## NADH dehydrogenase [ubiquinone] 1 beta subcomplex subunit 6 (NDUFB6), Sus scrofa [F6Q0K3]

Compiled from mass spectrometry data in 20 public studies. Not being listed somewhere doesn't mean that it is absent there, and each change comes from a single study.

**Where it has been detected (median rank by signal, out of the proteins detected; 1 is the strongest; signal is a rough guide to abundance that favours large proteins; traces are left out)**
heart: rank 390 of 2400 (1 study)
heart left ventricle: rank 400 of 2400 (2 studies, 290 to 520)
ileum: rank 480 of 3300 (1 study)
longissimus dorsi muscle: rank 590 of 5100 (1 study)
proximal colon: rank 520 of 3500 (1 study)
sperm: rank 380 of 1500 (2 studies, 270 to 500)
duodenum: rank 610 of 3500 (1 study)
distal colon: rank 610 of 3200 (1 study)
sperm: rank 450 of 1700 (1 study)
anterior pituitary cells: rank 930 of 6400 (1 study)
caudate nucleus: rank 940 of 5100 (1 study)
stomach pylorus: rank 740 of 3000 (1 study)
liver: rank 1000 of 5600 (1 study)
cerebral cortex: rank 1100 of 4600 (1 study)
stomach fundus: rank 780 of 2400 (1 study)
jejunum: rank 950 of 3500 (1 study)
pancreatic ductal organoids: rank 1700 of 8300 (1 study)
cecum: rank 1200 of 3500 (1 study)
kidney: rank 1300 of 3300 (1 study)
lung: rank 1700 of 6100 (1 study)
granulosa cells: rank 1400 of 3700 (2 studies, 880 to 1900)
vocal fold: rank 920 of 1600 (1 study)
skeletal muscle: rank 1300 of 3000 (1 study)
pancreas: rank 2700 of 6500 (2 studies, 2100 to 3200)

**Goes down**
6 months vs 0 months old, small-body Lijiang pigs [longissimus dorsi muscle of small-body Lijiang pigs]: 1.9x (n=3)